## Imidazole lactic acid

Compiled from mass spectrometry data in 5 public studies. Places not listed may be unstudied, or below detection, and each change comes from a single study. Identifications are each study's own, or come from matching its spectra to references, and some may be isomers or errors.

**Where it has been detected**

blood plasma (Mus musculus)	2 studies
feces (Homo sapiens)	1 study
thyroid (Homo sapiens)	1 study
clear cell renal cell carcinoma (Homo sapiens)	1 study
kidney (Homo sapiens)	1 study